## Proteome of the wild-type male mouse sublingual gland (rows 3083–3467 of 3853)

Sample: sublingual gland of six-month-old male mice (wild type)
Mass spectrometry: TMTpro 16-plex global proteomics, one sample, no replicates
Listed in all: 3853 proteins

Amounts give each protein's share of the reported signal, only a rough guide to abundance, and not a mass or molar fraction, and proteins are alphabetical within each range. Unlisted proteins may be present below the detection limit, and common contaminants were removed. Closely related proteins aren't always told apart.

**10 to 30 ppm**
Aars2 (Alanine--tRNA ligase, mitochondrial) [Q14CH7]
Abcb8 (Mitochondrial potassium channel ATP-binding subunit) [Q9CXJ4]
Abcc4 (ATP-binding cassette sub-family C member 4) [E9Q236]
Abhd12 (Lysophosphatidylserine lipase ABHD12) [Q99LR1]
Acox1 (Peroxisomal acyl-coenzyme A oxidase 1) [Q9R0H0]
Acp2 (Lysosomal acid phosphatase) [P24638]
Adam9 (Disintegrin and metalloproteinase domain-containing protein 9) [Q61072]
Adcy6 (Adenylate cyclase type 6) [Q01341]
Adss1 (Adenylosuccinate synthetase isozyme 1) [P28650]
Aftph (Aftiphilin) [Q80WT5]
Agpat3 (1-acyl-sn-glycerol-3-phosphate acyltransferase gamma) [Q9D517]
Aifm2 (Ferroptosis suppressor protein 1) [Q8BUE4]
Ak4 (Adenylate kinase 4, mitochondrial) [Q9WUR9]
Akap10 (A-kinase anchor protein 10, mitochondrial) [O88845]
Akap8l (A-kinase anchor protein 8-like) [Q9R0L7]
Akt1s1 (Proline-rich AKT1 substrate 1) [Q9D1F4]
Alg1 (Chitobiosyldiphosphodolichol beta-mannosyltransferase) [Q921Q3]
Alg9 (Alpha-1,2-mannosyltransferase ALG9) [Q8VDI9]
Alkbh5 (RNA demethylase ALKBH5) [Q3TSG4]
Amdhd2 (N-acetylglucosamine-6-phosphate deacetylase) [Q8JZV7]
Amfr (E3 ubiquitin-protein ligase AMFR) [Q9R049]
Ank1 (Ankyrin-1) [Q02357]
Ankrd13a (Ankyrin repeat domain-containing protein 13A) [Q80UP5]
Arhgap5 (Rho GTPase-activating protein 5) [P97393]
Arhgef12 (Rho guanine nucleotide exchange factor 12) [Q8R4H2]
Aspscr1 (Tether containing UBX domain for GLUT4) [Q8VBT9]
Atg4b (Cysteine protease ATG4B) [Q8BGE6]
Atp6v1b1 (V-type proton ATPase subunit B, kidney isoform) [Q91YH6]
Azgp1 (Zinc-alpha-2-glycoprotein) [Q64726]
Babam2 (BRISC and BRCA1-A complex member 2) [Q8K3W0]
Bcs1l (Mitochondrial chaperone BCS1) [Q9CZP5]
Bin2 (Bridging integrator 2) [D3Z6Q9]
Braf (Serine/threonine-protein kinase B-raf) [P28028]
Brox (BRO1 domain-containing protein BROX) [Q8K2Q7]
Casp8 (Caspase-8) [O89110]
Cbfb (Core-binding factor subunit beta) [Q08024]
Cbx5 (Chromobox protein homolog 5) [Q61686]
Ccdc12 (Coiled-coil domain-containing protein 12) [Q8R344]
Ccdc88a (Girdin) [Q5SNZ0]
Cdc123 (Translation initiation factor eIF2 assembly protein) [Q8CII2]
Cdc16 (Cell division cycle protein 16 homolog) [Q8R349]
Cdc73 (Parafibromin) [Q8JZM7]
Cdk2ap2 (Cyclin-dependent kinase 2-associated protein 2) [Q9CPY4]
Cers2 (Ceramide synthase 2) [Q924Z4]
Cfd (Complement factor D) [P03953]
Cherp (Calcium homeostasis endoplasmic reticulum protein) [Q8CGZ0]
Chmp6 (Charged multivesicular body protein 6) [P0C0A3]
Chmp7 (Charged multivesicular body protein 7) [Q8R1T1]
Cirbp (Cold-inducible RNA-binding protein) [P60824]
Clcn5 (H(+)/Cl(-) exchange transporter 5) [Q9WVD4]
Clptm1l (Lipid scramblase CLPTM1L) [Q8BXA5]
Cma1 (Chymase) [P21844]
Cnot3 (CCR4-NOT transcription complex subunit 3) [Q8K0V4]
Coa3 (Cytochrome c oxidase assembly factor 3 homolog, mitochondrial) [Q9D2R6]
Commd7 (COMM domain-containing protein 7) [Q8BG94]
Comtd1 (Catechol O-methyltransferase domain-containing protein 1) [Q8BIG7]
Coq4 (Ubiquinone biosynthesis protein COQ4 homolog, mitochondrial) [Q8BGB8]
Coq5 (2-methoxy-6-polyprenyl-1,4-benzoquinol methylase, mitochondrial) [Q9CXI0]
Coq8a (Atypical kinase COQ8A, mitochondrial) [Q60936]
Cpn2 (Carboxypeptidase N subunit 2) [Q9DBB9]
Creb1 (Cyclic AMP-responsive element-binding protein 1) [Q01147]
Crebbp (Histone lysine acetyltransferase CREBBP) [P45481]
Csnk1g2 (Casein kinase I isoform gamma-2) [Q8BVP5]
Csnk2a2 (Casein kinase II subunit alpha') [O54833]
Cstf1 (Cleavage stimulation factor subunit 1) [Q99LC2]
Cygb (Cytoglobin) [Q9CX80]
Dbr1 (Lariat debranching enzyme) [Q923B1]
Dcaf7 (DDB1- and CUL4-associated factor 7) [P61963]
Dcaf8 (DDB1- and CUL4-associated factor 8) [Q8N7N5]
Dcakd (Dephospho-CoA kinase domain-containing protein) [Q8BHC4]
Dguok (Deoxyguanosine kinase, mitochondrial) [Q9QX60]
Dhodh (Dihydroorotate dehydrogenase (quinone), mitochondrial) [O35435]
Diaph2 (Protein diaphanous homolog 2) [O70566]
Dip2b (Disco-interacting protein 2 homolog B) [Q3UH60]
Dis3 (Exosome complex exonuclease RRP44) [Q9CSH3]
Dis3l2 (DIS3-like exonuclease 2) [Q8CI75]
Dmac2l (ATP synthase subunit s, mitochondrial) [Q9CRA7]
Dnajc7 (DnaJ homolog subfamily C member 7) [Q9QYI3]
Dohh (Deoxyhypusine hydroxylase) [Q99LN9]
Ecsit (Evolutionarily conserved signaling intermediate in Toll pathway, mitochondrial) [Q9QZH6]
Edem2 (ER degradation-enhancing alpha-mannosidase-like protein 2) [Q8BJT9]
Eif2b4 (Translation initiation factor eIF2B subunit delta) [Q61749]
Eif4ebp2 (Eukaryotic translation initiation factor 4E-binding protein 2) [P70445]
Eml4 (Echinoderm microtubule-associated protein-like 4) [Q3UMY5]
Enah (Protein enabled homolog) [Q03173]
Eno2 (Gamma-enolase) [P17183]
Enpp4 (Bis(5'-adenosyl)-triphosphatase enpp4) [Q8BTJ4]
Ensa (Alpha-endosulfine) [P60840]
Entpd5 (Ectonucleoside triphosphate diphosphohydrolase 5) [Q9WUZ9]
Eogt (EGF domain-specific O-linked N-acetylglucosamine transferase) [Q8BYW9]
Epb41l5 (Band 4.1-like protein 5) [Q8BGS1]
Epn1 (Epsin-1) [Q80VP1]
Erlin1 (Erlin-1) [Q91X78]
Esrp2 (Epithelial splicing regulatory protein 2) [Q8K0G8]
Exoc8 (Exocyst complex component 8) [Q6PGF7]
Exosc9 (Exosome complex component RRP45) [Q9JHI7]
F8a1 (40-kDa huntingtin-associated protein) [Q00558]
Fabp3 (Fatty acid-binding protein, heart) [P11404]
Fads2b (Fatty acid desaturase 2-like protein FADS2B) [Q0VAX3]
Fah (Fumarylacetoacetase) [P35505]
Fbxo6 (F-box only protein 6) [Q9QZN4]
Fen1 (Flap endonuclease 1) [P39749]
Fgf1 (Fibroblast growth factor 1) [P61148]
Fip1l1 (Pre-mRNA 3'-end-processing factor FIP1) [Q9D824]
Fkbp9 (Peptidyl-prolyl cis-trans isomerase FKBP9) [Q9Z247]
Fmnl1 (Formin-like protein 1) [Q9JL26]
Fmnl3 (Formin-like protein 3) [Q6ZPF4]
Fmr1 (Fragile X messenger ribonucleoprotein 1) [P35922]
Fnbp1 (Formin-binding protein 1) [Q80TY0]
Frmd8 (FERM domain-containing protein 8) [Q3UFK8]
Fth1 (Ferritin heavy chain) [P09528]
Gatad2a (Transcriptional repressor p66 alpha) [Q8CHY6]
Gatd1 (Glutamine amidotransferase-like class 1 domain-containing protein 1) [Q8BFQ8]
Gga2 (ADP-ribosylation factor-binding protein GGA2) [Q6P5E6]
Glmp (Glycosylated lysosomal membrane protein) [Q9JHJ3]
Glt8d1 (Glycosyltransferase 8 domain-containing protein 1) [Q6NSU3]
Gpaa1 (GPI-anchor transamidase component GPAA1) [Q9WTK3]
Gpr89 (Golgi pH regulator) [Q8BS95]
Grcc10 (Protein C10) [O35127]
Gtf2a2 (Transcription initiation factor IIA subunit 2) [Q80ZM7]
Gtf2f1 (General transcription factor IIF subunit 1) [Q3THK3]
Gtf3c2 (General transcription factor 3C polypeptide 2) [Q8BL74]
Hdac1 (Histone deacetylase 1) [O09106]
Hscb (Iron-sulfur cluster co-chaperone protein HscB) [Q8K3A0]
Ifi204 (Interferon-activable protein 204) [P0DOV2]
Irf6 (Interferon regulatory factor 6) [P97431]
Itgb2 (Integrin beta-2) [P11835]
Itih3 (Inter-alpha-trypsin inhibitor heavy chain H3) [Q61704]
Itih5 (Inter-alpha-trypsin inhibitor heavy chain H5) [Q8BJD1]
Kank4 (KN motif and ankyrin repeat domain-containing protein 4) [Q6P9J5]
Kif1b (Kinesin-like protein KIF1B) [Q60575]
Kif2a (Kinesin-like protein KIF2A) [P28740]
L1cam (Neural cell adhesion molecule L1) [P11627]
Larp7 (La-related protein 7) [Q05CL8]
Lgals3bp (Galectin-3-binding protein) [Q07797]
Lhpp (Phospholysine phosphohistidine inorganic pyrophosphate phosphatase) [Q9D7I5]
Lrch1 (Leucine-rich repeat and calponin homology domain-containing protein 1) [P62046]
Lrrc8d (Volume-regulated anion channel subunit LRRC8D) [Q8BGR2]
Mad1l1 (Mitotic spindle assembly checkpoint protein MAD1) [Q9WTX8]
Man1b1 (Endoplasmic reticulum mannosyl-oligosaccharide 1,2-alpha-mannosidase) [A2AJ15]
Mansc1 (MANSC domain-containing protein 1) [Q9CR33]
Map1b (Microtubule-associated protein 1B) [P14873]
Mapk12 (Mitogen-activated protein kinase 12) [O08911]
Mapk14 (Mitogen-activated protein kinase 14) [P47811]
Marcksl1 (MARCKS-related protein) [P28667]
Mfge8 (Lactadherin) [P21956]
Mfn1 (Mitofusin-1) [Q811U4]
Mgll (Monoglyceride lipase) [O35678]
Mgmt (Methylated-DNA--protein-cysteine methyltransferase) [P26187]
Mms19 (MMS19 nucleotide excision repair protein homolog) [Q9D071]
Mov10 (Putative helicase MOV-10) [P23249]
Mrpl4 (Large ribosomal subunit protein uL4m) [Q9DCU6]
Mrps16 (Small ribosomal subunit protein bS16m) [Q9CPX7]
Mrps22 (Small ribosomal subunit protein mS22) [Q9CXW2]
Mrps30 (Large ribosomal subunit protein mL65) [Q9D0G0]
Mrps33 (Small ribosomal subunit protein mS33) [Q9D2R8]
Mrps5 (Small ribosomal subunit protein uS5m) [Q99N87]
Mtch1 (Mitochondrial carrier homolog 1) [Q791T5]
Mtres1 (Mitochondrial transcription rescue factor 1) [Q9CQF4]
Mtus1 (Microtubule-associated tumor suppressor 1 homolog) [Q5HZI1]
Myo5a (Unconventional myosin-Va) [Q99104]
Mzb1 (Marginal zone B- and B1-cell-specific protein) [Q9D8I1]
Naa35 (N-alpha-acetyltransferase 35, NatC auxiliary subunit) [Q6PHQ8]
Nbea (Neurobeachin) [Q9EPN1]
Ncbp1 (Nuclear cap-binding protein subunit 1) [Q3UYV9]
Ncoa5 (Nuclear receptor coactivator 5) [Q91W39]
Ndufaf1 (Complex I intermediate-associated protein 30, mitochondrial) [Q9CWX2]
Necap2 (Adaptin ear-binding coat-associated protein 2) [Q9D1J1]
Nfkb1 (Nuclear factor NF-kappa-B p105 subunit) [P25799]
Nif3l1 (NIF3-like protein 1) [Q9EQ80]
Nifk (MKI67 FHA domain-interacting nucleolar phosphoprotein) [Q91VE6]
Nipbl (Nipped-B-like protein) [Q6KCD5]
Nisch (Nischarin) [Q80TM9]
Nmi (N-myc-interactor) [O35309]
Nmnat3 (Nicotinamide/nicotinic acid mononucleotide adenylyltransferase 3) [Q99JR6]
Nr2c2ap (Nuclear receptor 2C2-associated protein) [Q3TV70]
Nrf1 (Nuclear respiratory factor 1) [Q9WU00]
Nt5c2 (Cytosolic purine 5'-nucleotidase) [Q3V1L4]
Nubpl (Iron-sulfur cluster transfer protein NUBPL) [Q9CWD8]
Nudt16 (U8 snoRNA-decapping enzyme) [Q6P3D0]
Nudt3 (Diphosphoinositol polyphosphate phosphohydrolase 1) [Q9JI46]
Nup160 (Nuclear pore complex protein Nup160) [Q9Z0W3]
Oga (Protein O-GlcNAcase) [Q9EQQ9]
Opa3 (Optic atrophy 3 protein homolog) [Q505D7]
Otud4 (OTU domain-containing protein 4) [B2RRE7]
P06344 (H-2 class II histocompatibility antigen, A-U beta chain)
P33monox (Putative monooxygenase p33MONOX) [Q9DBN4]
Pafah2 (Platelet-activating factor acetylhydrolase 2, cytoplasmic) [Q8VDG7]
Paip2 (Polyadenylate-binding protein-interacting protein 2) [Q9D6V8]
Papln (Papilin) [Q9EPX2]
Pdzd11 (PDZ domain-containing protein 11) [Q9CZG9]
Pelo (Protein pelota homolog) [Q80X73]
Pfn2 (Profilin-2) [Q9JJV2]
Pgap1 (GPI inositol-deacylase) [Q3UUQ7]
Phlda1 (Pleckstrin homology-like domain family A member 1) [Q62392]
Phospho1 (Phosphoethanolamine/phosphocholine phosphatase) [Q8R2H9]
Phyh (Phytanoyl-CoA dioxygenase, peroxisomal) [O35386]
Pi4k2b (Phosphatidylinositol 4-kinase type 2-beta) [Q8CBQ5]
Pin1 (Peptidyl-prolyl cis-trans isomerase NIMA-interacting 1) [Q9QUR7]
Pisd (Phosphatidylserine decarboxylase proenzyme, mitochondrial) [Q8BSF4]
Pla2g15 (Lysosomal phospholipase A and acyltransferase) [Q8VEB4]
Plvap (Plasmalemma vesicle-associated protein) [Q91VC4]
Poglut1 (Protein O-glucosyltransferase 1) [Q8BYB9]
Polr2c (DNA-directed RNA polymerase II subunit RPB3) [P97760]
Ppl (Periplakin) [Q9R269]
Ppp1r10 (Serine/threonine-protein phosphatase 1 regulatory subunit 10) [Q80W00]
Ppp1r8 (Nuclear inhibitor of protein phosphatase 1) [Q8R3G1]
Ppp4c (Serine/threonine-protein phosphatase 4 catalytic subunit) [P97470]
Ppwd1 (Peptidylprolyl isomerase domain and WD repeat-containing protein 1) [Q8CEC6]
Prpf3 (U4/U6 small nuclear ribonucleoprotein Prp3) [Q922U1]
Psmg1 (Proteasome assembly chaperone 1) [Q9JK23]
Pstpip2 (Proline-serine-threonine phosphatase-interacting protein 2) [Q99M15]
Ptpn9 (Tyrosine-protein phosphatase non-receptor type 9) [O35239]
Ptprf (Receptor-type tyrosine-protein phosphatase F) [A2A8L5]
Pus10 (tRNA pseudouridine synthase Pus10) [Q9D3U0]
Pygm (Glycogen phosphorylase, muscle form) [Q9WUB3]
Pym1 (Partner of Y14 and mago) [Q8CHP5]
Q8C3W1 (Uncharacterized protein C1orf198 homolog)
Rab33b (Ras-related protein Rab-33B) [O35963]
Rab4b (Ras-related protein Rab-4B) [Q91ZR1]
Rab8b (Ras-related protein Rab-8B) [P61028]
Rasal1 (RasGAP-activating-like protein 1) [Q9Z268]
Rasef (Ras and EF-hand domain-containing protein homolog) [Q5RI75]
Rbbp7 (Histone-binding protein RBBP7) [Q60973]
Rdh13 (Retinol dehydrogenase 13) [Q8CEE7]
Relch (RAB11-binding protein RELCH) [Q148V7]
Rnaseh2b (Ribonuclease H2 subunit B) [Q80ZV0]
Rnf114 (E3 ubiquitin-protein ligase RNF114) [Q9ET26]
Rpa1 (Replication protein A 70 kDa DNA-binding subunit) [Q8VEE4]
Rprd2 (Regulation of nuclear pre-mRNA domain-containing protein 2) [Q6NXI6]
Rtn1 (Reticulon-1) [Q8K0T0]
Scrn3 (Secernin-3) [Q3TMH2]
Septin11 (Septin-11) [Q8C1B7]
Serpinf1 (Pigment epithelium-derived factor) [P97298]
Sh3bp1 (SH3 domain-binding protein 1) [P55194]
Shpk (Sedoheptulokinase) [Q9D5J6]
Shroom2 (Protein Shroom2) [A2ALU4]
Sigirr (Single Ig IL-1-related receptor) [Q9JLZ8]
Siglec1 (Sialoadhesin) [Q62230]
Sigmar1 (Sigma non-opioid intracellular receptor 1) [O55242]
Slc12a9 (Solute carrier family 12 member 9) [Q99MR3]
Slc25a29 (Mitochondrial basic amino acids transporter) [Q8BL03]
Slc25a42 (Mitochondrial coenzyme A transporter SLC25A42) [Q8R0Y8]
Slc27a4 (Long-chain fatty acid transport protein 4) [Q91VE0]
Slc2a4 (Solute carrier family 2, facilitated glucose transporter member 4) [P14142]
Smchd1 (Structural maintenance of chromosomes flexible hinge domain-containing protein 1) [Q6P5D8]
Snf8 (Vacuolar-sorting protein SNF8) [Q9CZ28]
Snx18 (Sorting nexin-18) [Q91ZR2]
Spats2 (Spermatogenesis-associated serine-rich protein 2) [Q8K1N4]
Spryd4 (SPRY domain-containing protein 4) [Q91WK1]
Sptlc1 (Serine palmitoyltransferase 1) [O35704]
Srsf10 (Serine/arginine-rich splicing factor 10) [Q9R0U0]
Srsf9 (Serine/arginine-rich splicing factor 9) [Q9D0B0]
Stap2 (Signal-transducing adaptor protein 2) [Q8R0L1]
Stat5b (Signal transducer and activator of transcription 5B) [P42232]
Steep1 (STING ER exit protein) [Q8VDP2]
Stom (Stomatin) [P54116]
Stx17 (Syntaxin-17) [Q9D0I4]
Supt4h1a (Transcription elongation factor SPT4-A) [P63271]
Supt6h (Transcription elongation factor SPT6) [Q62383]
Supv3l1 (ATP-dependent RNA helicase SUPV3L1, mitochondrial) [Q80YD1]
Sytl3 (Synaptotagmin-like protein 3) [Q99N48]
Taco1 (Translational activator of cytochrome c oxidase 1) [Q8K0Z7]
Tbc1d13 (TBC1 domain family member 13) [Q8R3D1]
Th (Tyrosine 3-monooxygenase) [P24529]
Thoc7 (THO complex subunit 7 homolog) [Q7TMY4]
Timm29 (Mitochondrial import inner membrane translocase subunit Tim29) [Q8BGX2]
Tjp3 (Tight junction protein ZO-3) [Q9QXY1]
Tlr3 (Toll-like receptor 3) [Q99MB1]
Tmem102 (Transmembrane protein 102) [Q3UPR7]
Tmem120a (Transmembrane protein 120A) [Q8C1E7]
Tmem167a (Protein kish-A) [Q9CR64]
Tmlhe (Trimethyllysine dioxygenase, mitochondrial) [Q91ZE0]
Tnpo3 (Transportin-3) [Q6P2B1]
Tomm5 (Mitochondrial import receptor subunit TOM5 homolog) [B1AXP6]
Tppp (Tubulin polymerization-promoting protein) [Q7TQD2]
Trappc6b (Trafficking protein particle complex subunit 6B) [Q9D289]
Trappc9 (Trafficking protein particle complex subunit 9) [Q3U0M1]
Trim2 (Tripartite motif-containing protein 2) [Q9ESN6]
Trim33 (E3 ubiquitin-protein ligase TRIM33) [Q99PP7]
Trim56 (E3 ubiquitin-protein ligase TRIM56) [Q80VI1]
Tsr1 (Pre-rRNA-processing protein TSR1 homolog) [Q5SWD9]
Ube2g2 (Ubiquitin-conjugating enzyme E2 G2) [P60605]
Ubl4a (Ubiquitin-like protein 4A) [P21126]
Ubr3 (E3 ubiquitin-protein ligase UBR3) [Q5U430]
Ubxn6 (UBX domain-containing protein 6) [Q99PL6]
Usp10 (Ubiquitin carboxyl-terminal hydrolase 10) [P52479]
Usp6nl (USP6 N-terminal-like protein) [Q80XC3]
Usp8 (Ubiquitin carboxyl-terminal hydrolase 8) [Q80U87]
Utp14a (U3 small nucleolar RNA-associated protein 14 homolog A) [Q640M1]
Vcpip1 (Deubiquitinating protein VCPIP1) [Q8CDG3]
Vps11 (Vacuolar protein sorting-associated protein 11 homolog) [Q91W86]
Vps33a (Vacuolar protein sorting-associated protein 33A) [Q9D2N9]
Vps50 (Syndetin) [Q8CI71]
Vrk3 (Serine/threonine-protein kinase VRK3) [Q8K3G5]
Washc1 (WASH complex subunit 1) [Q8VDD8]
Wdr18 (WD repeat-containing protein 18) [Q4VBE8]
Wipf3 (WAS/WASL-interacting protein family member 3) [P0C7L0]
Wls (Protein wntless homolog) [Q6DID7]
Xpo4 (Exportin-4) [Q9ESJ0]
Yme1l1 (ATP-dependent zinc metalloprotease YME1L1) [O88967]
Zc3h18 (Zinc finger CCCH domain-containing protein 18) [Q0P678]
Znf185 (Zinc finger protein 185) [Q62394]

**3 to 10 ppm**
Arap1 (Arf-GAP with Rho-GAP domain, ANK repeat and PH domain-containing protein 1) [Q4LDD4]
Arhgap26 (Rho GTPase-activating protein 26) [Q6ZQ82]
C2cd2l (Phospholipid transfer protein C2CD2L) [Q80X80]
Ca5b (Carbonic anhydrase 5B, mitochondrial) [Q9QZA0]
Cdk11b (Cyclin-dependent kinase 11B) [P24788]
Cds1 (Phosphatidate cytidylyltransferase 1) [P98191]
Celsr3 (Cadherin EGF LAG seven-pass G-type receptor 3) [Q91ZI0]
Clasp2 (CLIP-associating protein 2) [Q8BRT1]
Clcc1 (Chloride channel CLIC-like protein 1) [Q99LI2]
Col7a1 (Collagen alpha-1(VII) chain) [Q63870]
Cyb5r1 (NADH-cytochrome b5 reductase 1) [Q9DB73]
Cybc1 (Cytochrome b-245 chaperone 1) [Q3TYS2]
Dap3 (Small ribosomal subunit protein mS29) [Q9ER88]
Ddx27 (Probable ATP-dependent RNA helicase DDX27) [Q921N6]
Derl3 (Derlin-3) [Q9D8K3]
Dido1 (Death-inducer obliterator 1) [Q8C9B9]
Echdc2 (Enoyl-CoA hydratase domain-containing protein 2, mitochondrial) [Q3TLP5]
Ei24 (Etoposide-induced protein 2.4) [Q61070]
Emc10 (ER membrane protein complex subunit 10) [Q3TAS6]
Eny2 (Transcription and mRNA export factor ENY2) [Q9JIX0]
Exoc3 (Exocyst complex component 3) [Q6KAR6]
Fbln1 (Fibulin-1) [Q08879]
Focad (Focadhesin) [A2AKG8]
Gapvd1 (GTPase-activating protein and VPS9 domain-containing protein 1) [Q6PAR5]
Gba1 (Lysosomal acid glucosylceramidase) [P17439]
Gtf2b (Transcription initiation factor IIB) [P62915]
Gtpbp4 (GTP-binding protein 4) [Q99ME9]
Hook3 (Protein Hook homolog 3) [Q8BUK6]
Iba57 (Iron-sulfur cluster assembly factor IBA57, mitochondrial) [Q8CAK1]
Idi1 (Isopentenyl-diphosphate Delta-isomerase 1) [P58044]
Il1rap (Interleukin-1 receptor accessory protein) [Q61730]
Inppl1 (Phosphatidylinositol 3,4,5-trisphosphate 5-phosphatase 2) [Q6P549]
Irgq (Immunity-related GTPase family Q protein) [Q8VIM9]
Kdm1a (Lysine-specific histone demethylase 1A) [Q6ZQ88]
Kpna1 (Importin subunit alpha-5) [Q60960]
Lipe (Hormone-sensitive lipase) [P54310]
Lnpk (Endoplasmic reticulum junction formation protein lunapark) [Q7TQ95]
Lpl (Lipoprotein lipase) [P11152]
Lrrfip2 (Leucine-rich repeat flightless-interacting protein 2) [Q91WK0]
Map2k3 (Dual specificity mitogen-activated protein kinase kinase 3) [O09110]
Me2 (NAD-dependent malic enzyme, mitochondrial) [Q99KE1]
Mff (Mitochondrial fission factor) [Q6PCP5]
Mib1 (E3 ubiquitin-protein ligase MIB1) [Q80SY4]
Mrpl10 (Large ribosomal subunit protein uL10m) [Q3TBW2]
Mrpl19 (Large ribosomal subunit protein bL19m) [Q9D338]
Mthfd1l (Monofunctional C1-tetrahydrofolate synthase, mitochondrial) [Q3V3R1]
Nat10 (RNA cytidine acetyltransferase) [Q8K224]
Nipsnap1 (Protein NipSnap homolog 1) [O55125]
Nubp2 (Cytosolic Fe-S cluster assembly factor NUBP2) [Q9R061]
Nudt9 (ADP-ribose pyrophosphatase, mitochondrial) [Q8BVU5]
Nup50 (Nuclear pore complex protein Nup50) [Q9JIH2]
Osbpl1a (Oxysterol-binding protein-related protein 1) [Q91XL9]
Pgam5 (Serine/threonine-protein phosphatase PGAM5, mitochondrial) [Q8BX10]
Pls1 (Plastin-1) [Q3V0K9]
Pold2 (DNA polymerase delta subunit 2) [O35654]
Polr1c (DNA-directed RNA polymerases I and III subunit RPAC1) [P52432]
Pomgnt1 (Protein O-linked-mannose beta-1,2-N-acetylglucosaminyltransferase 1) [Q91X88]
Ppp2r1b (Serine/threonine-protein phosphatase 2A 65 kDa regulatory subunit A beta isoform) [Q7TNP2]
Ppp4r3a (Serine/threonine-protein phosphatase 4 regulatory subunit 3A) [Q6P2K6]
Pvalb (Parvalbumin alpha) [P32848]
Pwp1 (Periodic tryptophan protein 1 homolog) [Q99LL5]
Rab9a (Ras-related protein Rab-9A) [Q9R0M6]
Rad50 (DNA repair protein RAD50) [P70388]
Rela (Transcription factor p65) [Q04207]
Rfk (Riboflavin kinase) [Q8CFV9]
Rnf214 (RING finger protein 214) [Q8BFU3]
Rptor (Regulatory-associated protein of mTOR) [Q8K4Q0]
Rwdd4 (RWD domain-containing protein 4) [Q9CPR1]
Seh1l (Nucleoporin SEH1) [Q8R2U0]
Slc22a3 (Solute carrier family 22 member 3) [Q9WTW5]
Slc33a1 (Acetyl-coenzyme A transporter 1) [Q99J27]
Smad4 (Mothers against decapentaplegic homolog 4) [P97471]
Sqstm1 (Sequestosome-1) [Q64337]
Timmdc1 (Complex I assembly factor TIMMDC1, mitochondrial) [Q8BUY5]
Trmt5 (tRNA (guanine(37)-N(1))-methyltransferase) [Q9D0C4]
Ubr2 (E3 ubiquitin-protein ligase UBR2) [Q6WKZ8]
Usp24 (Ubiquitin carboxyl-terminal hydrolase 24) [B1AY13]
Washc4 (WASH complex subunit 4) [Q3UMB9]
Wbp2 (WW domain-binding protein 2) [P97765]
Wdr48 (WD repeat-containing protein 48) [Q8BH57]
Wipf2 (WAS/WASL-interacting protein family member 2) [Q6PEV3]
Znrf2 (E3 ubiquitin-protein ligase ZNRF2) [Q71FD5]